## WPP1 (WPP domain-containing protein 1), Arabidopsis thaliana

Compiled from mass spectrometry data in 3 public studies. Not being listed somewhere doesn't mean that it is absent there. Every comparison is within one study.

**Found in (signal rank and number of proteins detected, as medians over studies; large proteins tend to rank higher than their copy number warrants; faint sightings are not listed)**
* seedling; no. 3800 of 6800 (1 study)

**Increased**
* 72 h white light vs 0 h (etiolated) [whole seedlings of Arabidopsis thaliana Col-0 grown 3 days in the dark]: 2.2-fold (n=3)
* 96 h white light vs 0 h (etiolated) [whole seedlings of Arabidopsis thaliana Col-0 grown 3 days in the dark]: 2.3-fold (n=3)
* nitrogen starvation vs control with nitrogen [Arabidopsis thaliana Col-0 plants]: 1.8-fold (n=4)

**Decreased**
* carbon starvation vs control with carbon, in atg5 knockout [Arabidopsis thaliana plants]: 1.8-fold (n=4)
* carbon starvation vs control with carbon, in atg7 knockout [Arabidopsis thaliana plants]: 1.7-fold (n=4)
* carbon starvation vs control with carbon, in atg8 nine-gene mutant [Arabidopsis thaliana plants]: 1.8-fold (n=4)